== F54D5.7 Probable glutaryl-CoA dehydrogenase, mitochondrial in Caenorhabditis elegans ==

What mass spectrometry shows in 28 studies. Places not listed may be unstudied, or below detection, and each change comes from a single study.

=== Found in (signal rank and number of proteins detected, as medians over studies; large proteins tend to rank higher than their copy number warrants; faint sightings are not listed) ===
  young adult [rank 780 of 4900 (3 studies, 760 to 1300)]
  gravid adult [rank 680 of 3400 (1 study)]
  whole body [rank 910 of 5100 (8 studies, middle half 510 to 1300)]
  whole organism [rank 870 of 4500 (5 studies, 830 to 1400)]
  L4 larva [rank 840 of 3800 (2 studies, 720 to 960)]
  whole animal [rank 960 of 4700 (4 studies, 800 to 1100)]
  larva [rank 890 of 3300 (1 study)]
  dauer larva [rank 960 of 3100 (1 study)]
  whole worm [rank 990 of 1400 (1 study)]
  gonad [rank 1400 of 2500 (1 study)]
  adult worm [rank 1300 of 2100 (1 study)]
  intestine [rank 1400 of 2100 (1 study)]

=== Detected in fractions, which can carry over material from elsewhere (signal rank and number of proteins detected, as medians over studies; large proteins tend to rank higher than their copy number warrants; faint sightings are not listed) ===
  whole-animal lysate, insoluble fraction [rank 370 of 2700 (1 study)]
  whole-animal lysate, soluble fraction [rank 640 of 4000 (1 study)]
  whole animal, insoluble fraction [rank 960 of 3900 (1 study)]

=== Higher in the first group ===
  whole adult C. elegans worms; daf-2(e1370) vs wild type, both at day 15 of adulthood: 1.7× (n=4)

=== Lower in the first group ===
  single whole adult Caenorhabditis elegans worms; adult day 10 vs adult day 5: 1.7× (n=10)
  whole adult C. elegans worms; day 5 vs day 1 of adulthood, wild type: 1.8× (n=4)
  whole adult C. elegans worms; day 15 vs day 1 of adulthood, wild type: 2.3× (n=4)